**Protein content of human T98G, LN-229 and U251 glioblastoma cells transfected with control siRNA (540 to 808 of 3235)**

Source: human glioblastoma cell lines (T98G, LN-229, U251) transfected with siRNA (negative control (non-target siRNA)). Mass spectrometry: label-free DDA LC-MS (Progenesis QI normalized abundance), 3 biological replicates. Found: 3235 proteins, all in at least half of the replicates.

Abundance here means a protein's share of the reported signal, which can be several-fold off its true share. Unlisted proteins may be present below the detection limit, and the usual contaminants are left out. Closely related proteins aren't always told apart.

Rank	Gene name	Accession	Protein name	Share (%)
540	ATP5PB	P24539	ATP synthase peripheral stalk subunit b, mitochondrial	0.028
541	PRKAR1A	P10644	cAMP-dependent protein kinase type I-alpha regulatory subunit	0.028
542	LONP1	P36776	Lon protease homolog, mitochondrial	0.028
543	APEX1	P27695	DNA repair nuclease/redox regulator APEX1	0.028
544	HM13	Q8TCT9	Signal peptide peptidase	0.028
545	SMU1	Q2TAY7	WD40 repeat-containing protein SMU1	0.028
546	RPL27A	P46776	Large ribosomal subunit protein uL15	0.028
547	PSMD7	P51665	26S proteasome non-ATPase regulatory subunit 7	0.028
548	EIF5	P55010	Eukaryotic translation initiation factor 5	0.028
549	ARPC1B	O15143	Actin-related protein 2/3 complex subunit 1B	0.028
550	PDHB	P11177	Pyruvate dehydrogenase E1 component subunit beta, mitochondrial	0.028
551	PSMA3	P25788	Proteasome subunit alpha type-3	0.028
552	SAMM50	Q9Y512	Sorting and assembly machinery component 50 homolog	0.028
553	DDX46	Q7L014	Probable ATP-dependent RNA helicase DDX46	0.028
554	COPE	O14579	Coatomer subunit epsilon	0.028
555	MAPRE1	Q15691	Microtubule-associated protein RP/EB family member 1	0.028
556	ACSL3	O95573	Fatty acid CoA ligase Acsl3	0.027
557	ETF1	P62495	Eukaryotic peptide chain release factor subunit 1	0.027
558	PSMD8	P48556	26S proteasome non-ATPase regulatory subunit 8	0.027
559	FUBP1	Q96AE4	Far upstream element-binding protein 1	0.027
560	RAB5C	P51148	Ras-related protein Rab-5C	0.027
561	SYPL1	Q16563	Synaptophysin-like protein 1	0.027
562	CTSA	P10619	Lysosomal protective protein	0.027
563	CAVIN1	Q6NZI2	Caveolae-associated protein 1	0.027
564	EIF4G2	P78344	Eukaryotic translation initiation factor 4 gamma 2	0.027
565	GFM1	Q96RP9	Elongation factor G, mitochondrial	0.027
566	SMC2	O95347	Structural maintenance of chromosomes protein 2	0.027
567	HMGB1	P09429	High mobility group protein B1	0.027
568	PFKL	P17858	ATP-dependent 6-phosphofructokinase, liver type	0.027
569	NME2	P22392	Nucleoside diphosphate kinase B	0.027
570	FARSB	Q9NSD9	Phenylalanine--tRNA ligase beta subunit	0.027
571	PGLS	O95336	6-phosphogluconolactonase	0.027
572	UGP2	Q16851	UTP--glucose-1-phosphate uridylyltransferase	0.027
573	GNAS	P63092	Guanine nucleotide-binding protein G(s) subunit alpha isoforms short	0.026
574	MCM5	P33992	DNA replication licensing factor MCM5	0.026
575	TARDBP	Q13148	TAR DNA-binding protein 43	0.026
576	TP53BP1	Q12888	TP53-binding protein 1	0.026
577	TNC	P24821	Tenascin	0.026
578	STT3A	P46977	Dolichyl-diphosphooligosaccharide--protein glycosyltransferase subunit STT3A	0.026
579	FTL	P02792	Ferritin light chain	0.026
580	RPS18	P62269	Small ribosomal subunit protein uS13	0.026
581	NNT	Q13423	NAD(P) transhydrogenase, mitochondrial	0.026
582	ACOT7	O00154	Cytosolic acyl coenzyme A thioester hydrolase	0.026
583	COL1A2	P08123	Collagen alpha-2(I) chain	0.026
584	RDX	P35241	Radixin	0.026
585	USP5	P45974	Ubiquitin carboxyl-terminal hydrolase 5	0.026
586	CPOX	P36551	Oxygen-dependent coproporphyrinogen-III oxidase, mitochondrial	0.026
587	SRSF9	Q13242	Serine/arginine-rich splicing factor 9	0.026
588	SCARB2	Q14108	Lysosome membrane protein 2	0.026
589	RPL27	P61353	Large ribosomal subunit protein eL27	0.026
590	NIBAN2	Q96TA1	Protein Niban 2	0.026
591	RBM39	Q14498	RNA-binding protein 39	0.025
592	NCEH1	Q6PIU2	Neutral cholesterol ester hydrolase 1	0.025
593	SERPINB6	P35237	Serpin B6	0.025
594	TARS1	P26639	Threonine--tRNA ligase 1, cytoplasmic	0.025
595	SF3B2	Q13435	Splicing factor 3B subunit 2	0.025
596	SUCLG1	P53597	Succinate--CoA ligase [ADP/GDP-forming] subunit alpha, mitochondrial	0.025
597	YARS1	P54577	Tyrosine--tRNA ligase, cytoplasmic	0.025
598	KIF5B	P33176	Kinesin-1 heavy chain	0.025
599	CBR1	P16152	Carbonyl reductase [NADPH] 1	0.025
600	EIF3D	O15371	Eukaryotic translation initiation factor 3 subunit D	0.025
601	PRDX2	P32119	Peroxiredoxin-2	0.025
602	PML	P29590	Protein PML	0.024
603	EIF3G	O75821	Eukaryotic translation initiation factor 3 subunit G	0.024
604	ADAR	P55265	Double-stranded RNA-specific adenosine deaminase	0.024
605	HCFC1	P51610	Host cell factor 1	0.024
606	USP7	Q93009	Ubiquitin carboxyl-terminal hydrolase 7	0.024
607	FXR1	P51114	RNA-binding protein FXR1	0.024
608	AP1B1	Q10567	AP-1 complex subunit beta-1	0.024
609	PDLIM7	Q9NR12	PDZ and LIM domain protein 7	0.024
610	IGF2BP3	O00425	Insulin-like growth factor 2 mRNA-binding protein 3	0.024
611	UBE2N	P61088	Ubiquitin-conjugating enzyme E2 N	0.024
612	ST13P4	Q8IZP2	Putative protein FAM10A4	0.024
613	CPSF6	Q16630	Cleavage and polyadenylation specificity factor subunit 6	0.024
614	EIF3M	Q7L2H7	Eukaryotic translation initiation factor 3 subunit M	0.023
615	RPS11	P62280	Small ribosomal subunit protein uS17	0.023
616	CNP	P09543	2',3'-cyclic-nucleotide 3'-phosphodiesterase	0.023
617	MAT2A	P31153	S-adenosylmethionine synthase isoform type-2	0.023
618	SLC2A1	P11166	Solute carrier family 2, facilitated glucose transporter member 1	0.023
619	KCTD12	Q96CX2	BTB/POZ domain-containing protein KCTD12	0.023
620	EEF1B2	P24534	Elongation factor 1-beta	0.023
621	SEC22B	O75396	Vesicle-trafficking protein SEC22b	0.023
622	CORO1B	Q9BR76	Coronin-1B	0.023
623	OPA1	O60313	Dynamin-like GTPase OPA1, mitochondrial	0.023
624	FUS	P35637	RNA-binding protein FUS	0.023
625	SSBP1	Q04837	Single-stranded DNA-binding protein, mitochondrial	0.023
626	ZYX	Q15942	Zyxin	0.023
627	ERAP1	Q9NZ08	Endoplasmic reticulum aminopeptidase 1	0.023
628	PSMA2	P25787	Proteasome subunit alpha type-2	0.023
629	RPL22	P35268	Large ribosomal subunit protein eL22	0.023
630	MTREX	P42285	Exosome RNA helicase MTR4	0.023
631	GBE1	Q04446	1,4-alpha-glucan-branching enzyme	0.023
632	COL1A1	P02452	Collagen alpha-1(I) chain	0.023
633	UQCRFS1	P47985	Cytochrome b-c1 complex subunit Rieske, mitochondrial	0.023
634	RPS13	P62277	Small ribosomal subunit protein uS15	0.022
635	CSNK2B	P67870	Casein kinase II subunit beta	0.022
636	DTX3	Q8N9I9	Probable E3 ubiquitin-protein ligase DTX3	0.022
637	EIF3K	Q9UBQ5	Eukaryotic translation initiation factor 3 subunit K	0.022
638	GFPT1	Q06210	Glutamine--fructose-6-phosphate aminotransferase [isomerizing] 1	0.022
639	CAPZA2	P47755	F-actin-capping protein subunit alpha-2	0.022
640	GSTM3	P21266	Glutathione S-transferase Mu 3	0.022
641	BUB3	O43684	Mitotic checkpoint protein BUB3	0.022
642	PSMD12	O00232	26S proteasome non-ATPase regulatory subunit 12	0.022
643	EHD1	Q9H4M9	EH domain-containing protein 1	0.022
644	PGRMC2	O15173	Membrane-associated progesterone receptor component 2	0.022
645	EMC1	Q8N766	ER membrane protein complex subunit 1	0.022
646	IARS2	Q9NSE4	Isoleucine--tRNA ligase, mitochondrial	0.022
647	DAP3	P51398	Small ribosomal subunit protein mS29	0.022
648	TOR1AIP1	Q5JTV8	Torsin-1A-interacting protein 1	0.022
649	VAT1	Q99536	Synaptic vesicle membrane protein VAT-1 homolog	0.022
650	TBL3	Q12788	Transducin beta-like protein 3	0.022
651	FHL1	Q13642	Four and a half LIM domains protein 1	0.022
652	PCYOX1	Q9UHG3	Prenylcysteine oxidase 1	0.022
653	MGST1	P10620	Microsomal glutathione S-transferase 1	0.022
654	SLC25A11	Q02978	Mitochondrial 2-oxoglutarate/malate carrier protein	0.022
655	RAB1B	Q9H0U4	Ras-related protein Rab-1B	0.022
656	PSMD4	P55036	26S proteasome non-ATPase regulatory subunit 4	0.022
657	FADS2	O95864	Acyl-CoA 6-desaturase	0.021
658	SRRT	Q9BXP5	Serrate RNA effector molecule homolog	0.021
659	LGALS3	P17931	Galectin-3	0.021
660	TXNL1	O43396	Thioredoxin-like protein 1	0.021
661	TXN	P10599	Thioredoxin	0.021
662	ATP13A1	Q9HD20	Endoplasmic reticulum transmembrane helix translocase	0.021
663	CD81	P60033	CD81 antigen	0.021
664	GET3	O43681	ATPase GET3	0.021
665	GSPT1	P15170	Eukaryotic peptide chain release factor GTP-binding subunit ERF3A	0.021
666	SARS1	P49591	Serine--tRNA ligase, cytoplasmic	0.021
667	MAP4	P27816	Microtubule-associated protein 4	0.021
668	PSMB2	P49721	Proteasome subunit beta type-2	0.021
669	GMPS	P49915	GMP synthase [glutamine-hydrolyzing]	0.021
670	NDUFV1	P49821	NADH dehydrogenase [ubiquinone] flavoprotein 1, mitochondrial	0.021
671	SPARC	P09486	SPARC	0.021
672	PGM1	P36871	Phosphoglucomutase-1	0.021
673	MOGS	Q13724	Mannosyl-oligosaccharide glucosidase	0.021
674	UBA2	Q9UBT2	SUMO-activating enzyme subunit 2	0.021
675	RPS5	P46782	Small ribosomal subunit protein uS7	0.02
676	TMED7	Q9Y3B3	Transmembrane emp24 domain-containing protein 7	0.02
677	PTGR1	Q14914	Prostaglandin reductase 1	0.02
678	UCHL1	P09936	Ubiquitin carboxyl-terminal hydrolase isozyme L1	0.02
679	RPL23A	P62750	Large ribosomal subunit protein uL23	0.02
680	SMC3	Q9UQE7	Structural maintenance of chromosomes protein 3	0.02
681	RBBP4	Q09028	Histone-binding protein RBBP4	0.02
682	LAMP2	P13473	Lysosome-associated membrane glycoprotein 2	0.02
683	RPL18A	Q02543	Large ribosomal subunit protein eL20	0.02
684	RAB1A/RAB43	P62820	Ras-related protein Rab-1A	0.02
685	OLA1	Q9NTK5	Obg-like ATPase 1	0.02
686	API5	Q9BZZ5	Apoptosis inhibitor 5	0.02
687	SNRPD1	P62314	Small nuclear ribonucleoprotein Sm D1	0.02
688	PSMC1	P62191	26S proteasome regulatory subunit 4	0.02
689	CYB5B	O43169	Cytochrome b5 type B	0.02
690	CTNNA1	P35221	Catenin alpha-1	0.02
691	PNPT1	Q8TCS8	Polyribonucleotide nucleotidyltransferase 1, mitochondrial	0.02
692	ATP5MG	O75964	ATP synthase F(0) complex subunit g, mitochondrial	0.02
693	BLVRA	P53004	Biliverdin reductase A	0.019
694	DTYMK	P23919	Thymidylate kinase	0.019
695	CTSC	P53634	Dipeptidyl peptidase 1	0.019
696	MAGOH	P61326	Protein mago nashi homolog	0.019
697	SCP2	P22307	Sterol carrier protein 2	0.019
698	ACTBL2	Q562R1	Beta-actin-like protein 2	0.019
699	POFUT1	Q9H488	GDP-fucose protein O-fucosyltransferase 1	0.019
700	CSPG4	Q6UVK1	Chondroitin sulfate proteoglycan 4	0.019
701	USO1	O60763	General vesicular transport factor p115	0.019
702	MANF	P55145	Mesencephalic astrocyte-derived neurotrophic factor	0.019
703	COTL1	Q14019	Coactosin-like protein	0.019
704	EIF2S2	P20042	Eukaryotic translation initiation factor 2 subunit 2	0.019
705	CPSF7	Q8N684	Cleavage and polyadenylation specificity factor subunit 7	0.019
706	HPCAL1	P37235	Hippocalcin-like protein 1	0.019
707	COPS2	P61201	COP9 signalosome complex subunit 2	0.019
708	SSR1	P43307	Translocon-associated protein subunit alpha	0.019
709	LETM1	O95202	Mitochondrial proton/calcium exchanger protein	0.019
710	GBA1	P04062	Lysosomal acid glucosylceramidase	0.019
711	LASP1	Q14847	LIM and SH3 domain protein 1	0.019
712	MRC2	Q9UBG0	C-type mannose receptor 2	0.019
713	RPS7	P62081	Small ribosomal subunit protein eS7	0.019
714	STOML2	Q9UJZ1	Stomatin-like protein 2, mitochondrial	0.019
715	IKBIP	Q70UQ0	Inhibitor of nuclear factor kappa-B kinase-interacting protein	0.019
716	NPLOC4	Q8TAT6	Nuclear protein localization protein 4 homolog	0.019
717	CPNE1	Q99829	Copine-1	0.019
718	NUP205	Q92621	Nuclear pore complex protein Nup205	0.019
719	PON2	Q15165	Serum paraoxonase/arylesterase 2	0.019
720	CD47	Q08722	Leukocyte surface antigen CD47	0.019
721	HARS1	P12081	Histidine--tRNA ligase, cytoplasmic	0.019
722	EEA1	Q15075	Early endosome antigen 1	0.019
723	RAC1	P63000	Ras-related C3 botulinum toxin substrate 1	0.019
724	AGK	Q53H12	Acylglycerol kinase, mitochondrial	0.019
725	CSRP1	P21291	Cysteine and glycine-rich protein 1	0.018
726	AP1G1/METTL14	O43747	AP-1 complex subunit gamma-1	0.018
727	FLII	Q13045	Protein flightless-1 homolog	0.018
728	TMEM109	Q9BVC6	Voltage-gated monoatomic cation channel TMEM109	0.018
729	HACD3	Q9P035	Very-long-chain (3R)-3-hydroxyacyl-CoA dehydratase 3	0.018
730	RANBP2	P49792	E3 SUMO-protein ligase RanBP2	0.018
731	MESD	Q14696	LRP chaperone MESD	0.018
732	TNS3/TNS2	Q68CZ2	Tensin-3	0.018
733	NME1	P15531	Nucleoside diphosphate kinase A	0.018
734	CCDC47	Q96A33	PAT complex subunit CCDC47	0.018
735	PTPN1	P18031	Tyrosine-protein phosphatase non-receptor type 1	0.018
736	DNAJB11	Q9UBS4	DnaJ homolog subfamily B member 11	0.018
737	SDHB	P21912	Succinate dehydrogenase [ubiquinone] iron-sulfur subunit, mitochondrial	0.018
738	MACROH2A1	O75367	Core histone macro-H2A.1	0.018
739	RPA1	P27694	Replication protein A 70 kDa DNA-binding subunit	0.018
740	GRPEL1	Q9HAV7	GrpE protein homolog 1, mitochondrial	0.018
741	DHCR24	Q15392	Delta(24)-sterol reductase	0.018
742	FTH1	P02794	Ferritin heavy chain	0.018
743	RPL9	P32969	Large ribosomal subunit protein uL6	0.018
744	COX4I1	P13073	Cytochrome c oxidase subunit 4 isoform 1, mitochondrial	0.018
745	PABPC4	Q13310	Polyadenylate-binding protein 4	0.018
746	PMPCB	O75439	Mitochondrial-processing peptidase subunit beta	0.018
747	RPL3	P39023	Large ribosomal subunit protein uL3	0.018
748	DLAT	P10515	Dihydrolipoyllysine-residue acetyltransferase component of pyruvate dehydrogenase complex, mitochondrial	0.017
749	NAP1L4	Q99733	Nucleosome assembly protein 1-like 4	0.017
750	AIMP2	Q13155	Aminoacyl tRNA synthase complex-interacting multifunctional protein 2	0.017
751	CAPRIN1	Q14444	Caprin-1	0.017
752	CTTN	Q14247	Src substrate cortactin	0.017
753	TPP2	P29144	Tripeptidyl-peptidase 2	0.017
754	PDPR	Q8NCN5	Pyruvate dehydrogenase phosphatase regulatory subunit, mitochondrial	0.017
755	CTNNB1	P35222	Catenin beta-1	0.017
756	CAPNS1/CAPNS2	P04632	Calpain small subunit 1	0.017
757	RPL7A	P62424	Large ribosomal subunit protein eL8	0.017
758	FHL2	Q14192	Four and a half LIM domains protein 2	0.017
759	ADSS2	P30520	Adenylosuccinate synthetase isozyme 2	0.017
760	ATP5PD	O75947	ATP synthase peripheral stalk subunit d, mitochondrial	0.017
761	APRT	P07741	Adenine phosphoribosyltransferase	0.017
762	DNAJA2	O60884	DnaJ homolog subfamily A member 2	0.017
763	CAT	P04040	Catalase	0.017
764	PRPF4	O43172	U4/U6 small nuclear ribonucleoprotein Prp4	0.017
765	EHD2	Q9NZN4	EH domain-containing protein 2	0.017
766	VAPB	O95292	Vesicle-associated membrane protein-associated protein B/C	0.017
767	TOMM70	O94826	Mitochondrial import receptor subunit TOM70	0.017
768	MYO1B	O43795	Unconventional myosin-Ib	0.017
769	DAZAP1	Q96EP5	DAZ-associated protein 1	0.017
770	AKR1C3	P42330	Aldo-keto reductase family 1 member C3	0.017
771	FERMT2	Q96AC1	Fermitin family homolog 2	0.017
772	PPA1	Q15181	Inorganic pyrophosphatase	0.017
773	SRSF6	Q13247	Serine/arginine-rich splicing factor 6	0.017
774	RBM4	Q9BWF3	RNA-binding protein 4	0.017
775	ITGA2	P17301	Integrin alpha-2	0.017
776	IFI16	Q16666	Gamma-interferon-inducible protein 16	0.017
777	TGFBI	Q15582	Transforming growth factor-beta-induced protein ig-h3	0.017
778	EPB41L2	O43491	Band 4.1-like protein 2	0.017
779	MLEC	Q14165	Malectin	0.017
780	AIDA	Q96BJ3	Axin interactor, dorsalization-associated protein	0.017
781	EIF4H	Q15056	Eukaryotic translation initiation factor 4H	0.017
782	LSS	P48449	Lanosterol synthase	0.016
783	ALDH9A1	P49189	4-trimethylaminobutyraldehyde dehydrogenase	0.016
784	ACTR1A/ACTR1B	P61163	Alpha-centractin	0.016
785	USP10	Q14694	Ubiquitin carboxyl-terminal hydrolase 10	0.016
786	P3H2	Q8IVL5	Prolyl 3-hydroxylase 2	0.016
787	GART	P22102	Trifunctional purine biosynthetic protein adenosine-3	0.016
788	ALCAM	Q13740	CD166 antigen	0.016
789	MMP14	P50281	Matrix metalloproteinase-14	0.016
790	DDX21	Q9NR30	Nucleolar RNA helicase 2	0.016
791	PTGES3	Q15185	Prostaglandin E synthase 3	0.016
792	MT-CO2	P00403	Cytochrome c oxidase subunit 2	0.016
793	PLBD2	Q8NHP8	Putative phospholipase B-like 2	0.016
794	RALA	P11233	Ras-related protein Ral-A	0.016
795	NUP160	Q12769	Nuclear pore complex protein Nup160	0.016
796	LRRC47	Q8N1G4	Leucine-rich repeat-containing protein 47	0.016
797	SLC25A12	O75746	Electrogenic aspartate/glutamate antiporter SLC25A12, mitochondrial	0.016
798	CNN2	Q99439	Calponin-2	0.016
799	NDUFS2	O75306	NADH dehydrogenase [ubiquinone] iron-sulfur protein 2, mitochondrial	0.016
800	CTSS	P25774	Cathepsin S	0.016
801	ACAA2	P42765	3-ketoacyl-CoA thiolase, mitochondrial	0.016
802	CLPX	O76031	ATP-dependent clpX-like chaperone, mitochondrial	0.016
803	PABPN1	Q86U42	Polyadenylate-binding protein 2	0.016
804	GDI1	P31150	Rab GDP dissociation inhibitor alpha	0.016
805	SNRPA1	P09661	U2 small nuclear ribonucleoprotein A'	0.016
806	RPS17	P08708	Small ribosomal subunit protein eS17	0.016
807	SUN2	Q9UH99	SUN domain-containing protein 2	0.016
808	CRYZ	Q08257	Quinone oxidoreductase	0.016